Title: Homo sapiens LCA5 (Lebercilin)

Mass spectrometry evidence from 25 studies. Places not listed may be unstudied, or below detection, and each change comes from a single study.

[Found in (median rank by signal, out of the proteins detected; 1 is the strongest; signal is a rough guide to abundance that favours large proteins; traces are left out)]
bronchoalveolar lavage fluid; no. 2300 of 4600 (1 study)
nasal epithelium ALI culture; no. 2800 of 4300 (1 study)
cerebral organoids; no. 3800 of 6100 (1 study)
NCI-H929 cells; no. 5400 of 8500 (1 study)

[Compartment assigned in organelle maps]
nucleus (UniProt gives cytoplasm and cytoskeleton); NCI-H1568 cells, NCI-H1975 cells, NCI-H2009 cells
centrosome; HEK293 cells
nucleus/chromatin (UniProt gives cytoplasm and cytoskeleton); U2OS cells

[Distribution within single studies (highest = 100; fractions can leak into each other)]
HCC1937 cells 100, MDA-MB-468 cells 78, SUM185PE cells 64, HCC1599 cells 61, down to MDA-MB-453 cells 40

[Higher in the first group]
human A431 epidermoid carcinoma cells; gefitinib (48 h) vs untreated, both with BCL6 siRNA: 1.4× (n=3)
H9 human embryonic stem cells differentiating into induced neurons by NGN2 induction; day 4 vs day 0 of neuronal differentiation: 1.6× (n=2)
H9 human embryonic stem cells differentiating into induced neurons by NGN2 induction; day 6 vs day 0 of neuronal differentiation: 1.7× (n=2)
H9 human embryonic stem cells differentiating into induced neurons by NGN2 induction; day 8 vs day 0 of neuronal differentiation: 1.5× (n=2)
H9 human embryonic stem cells differentiating into induced neurons by NGN2 induction; day 10 vs day 0 of neuronal differentiation: 1.7× (n=2)
H9 human embryonic stem cells differentiating into induced neurons by NGN2 induction; day 12 vs day 0 of neuronal differentiation: 1.6× (n=2)
human induced pluripotent stem cells 201B7 vs human dermal fibroblasts HDF1388 in culture; iPSC 201B7 vs parental dermal fibroblasts: quantified only in iPSC (n=3)
human ReNcell neural stem cells differentiated into neurons; day 3 vs day 0 of neuronal induction, 2D culture: 2.6× (n=2)
human ReNcell neural stem cells differentiated into neurons; day 8 vs day 0 of neuronal induction, 2D culture: 1.5× (n=2)
human ReNcell neural stem cells differentiated into neurons; day 18 vs day 0 of neuronal induction, 2D culture: 1.4× (n=2)
human SH-SY5Y neuroblastoma cells; differentiation for 10 days vs undifferentiated, wild type: quantified only in WT differentiated 10 (n=3)

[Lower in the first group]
embryoid bodies differentiated from human H9 embryonic stem cells vs human H9 embryonic stem cells; embryoid body differentiation vs undifferentiated stem cells: 1.4× (n=3)
normal human epidermal keratinocytes cultured from neonatal foreskin; Q-VD-OPh vs DMSO vehicle: 2.2× (n=3)
human HEK293 cells; BI03058451 (1 µM, 24 h) vs DMSO: 1.5× (n=3)
human HEK293 cells; cycloheximide (100 µg/ml, 24 h) vs DMSO: 1.4× (n=3)
human HEK293 cells; CC-885 (1 µM, 24 h) vs DMSO: 1.4× (n=3)
human ReNcell neural stem cells differentiated into neurons; day 18 vs day 0 of neuronal induction, 3D culture: 2.4× (n=2)

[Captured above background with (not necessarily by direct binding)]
anti-HA pull-downs from human cultured cells arrested in mitosis with nocodazole and treated with BI-2536; PLK1-3HA pull-down vs control pull-down: quantified only in PLK1-3HA (n=6)
anti-IGF2BP3 or control IgG immunoprecipitates from human HCT116 cells; anti-IGF2BP3 pull-down with RNase wash vs control IgG, DMSO vehicle: quantified only in IGF2BP3 DMSO RNase (n=3)
Strep/FLAG-tag pull-downs from human HEK293T cells; LCA5 pull-down vs RAF1 control pull-down, in Cas9 control cells: 6700× (n=4)
Strep/FLAG-tag pull-downs from human HEK293T cells; IFT88 pull-down vs RAF1 control pull-down, in Cas9 control cells: 2.6× (n=4)
Strep/FLAG-tag pull-downs from human HEK293T cells; LCA5 pull-down vs RAF1 control pull-down, in TTC30B knockout cells: 6800× (n=4)
Strep/FLAG-tag pull-downs from human HEK293T cells; LCA5 pull-down vs RAF1 control pull-down, in TTC30A/B double knockout cells: 7500× (n=4)
Strep/FLAG-tag pull-downs from human HEK293T cells; IFT88 pull-down vs RAF1 control pull-down, in TTC30A/B double knockout cells: 3.3× (n=4)

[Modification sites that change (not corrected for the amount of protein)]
S42 phosphorylation (Q86VQ0): human cardiac myocytes (HCM) in culture; 10% serum (10 min) vs untreated: 1.7× lower (n=4)
S42 phosphorylation (Q86VQ0): human NCI-H358 lung cancer cells; MRTX1257 (24 h) vs DMSO: 1.4× higher (n=4)
S42 phosphorylation (Q86VQ0): human HaCaT cells; 10% serum (10 min) vs untreated: 24× lower (n=4)
S42 phosphorylation (Q86VQ0): human MIA PaCa-2 pancreatic cancer cells; MRTX1257 (24 h) vs DMSO: 1.6× higher (n=4)
S42 phosphorylation (Q86VQ0): human pluripotent stem cells differentiating into cerebral organoids; 4 days vs 0 min of differentiation: 1.4× higher (n=4)
S42 phosphorylation (Q86VQ0): human pluripotent stem cells differentiating into cerebral organoids; 8 days vs 0 min of differentiation: 2× higher (n=4)
S544 phosphorylation (Q86VQ0): human PANC-1 pancreatic carcinoma cells; vvDD-IL2 vaccinia virus infection vs mock: 1.6× higher (n=4)
S547 phosphorylation (Q86VQ0): human PANC-1 pancreatic carcinoma cells; vvDD-IL2 vaccinia virus infection vs mock: 1.3× higher (n=4)
S686 phosphorylation (Q86VQ0): human RPE-1 retinal pigment epithelial cells; DYRK1A(WT)-SFB overexpression vs parental: 1.6× higher (n=4)
S686 phosphorylation (Q86VQ0): human RPE-1 retinal pigment epithelial cells; kinase-dead DYRK1A(K188R)-SFB vs wild-type DYRK1A-SFB overexpression: 1.7× lower (n=4)
S7 phosphorylation (Q86VQ0): human NCI-H358 lung cancer cells; MRTX1257 (24 h) vs DMSO: 1.7× higher (n=4)
S7 phosphorylation (Q86VQ0): human RPE1 epithelial cells; DYRK1B-SFB overexpression (doxycycline, 36 h) vs DYRK1B control line: 1.4× higher (n=2)
S7 phosphorylation (Q86VQ0): human pluripotent stem cells differentiating into cerebral organoids; 4 days vs 0 min of differentiation: 1.8× higher (n=4)
S7 phosphorylation (Q86VQ0): human pluripotent stem cells differentiating into cerebral organoids; 8 days vs 0 min of differentiation: 2.9× higher (n=4)